OAS1Y – 2'-5' oligoadenylate synthase, Bos taurus [F1MV66]

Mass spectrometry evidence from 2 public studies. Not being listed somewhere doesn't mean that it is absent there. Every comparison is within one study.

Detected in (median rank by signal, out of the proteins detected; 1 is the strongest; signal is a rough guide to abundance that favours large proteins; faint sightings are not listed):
* MDBK cells (Bos taurus with Caprine alphaherpesvirus 1)  rank 880 of 3100 (1 study)
* myoblasts  rank 1200 of 4800 (1 study)
* MDBK cells  rank 1800 of 3100 (1 study)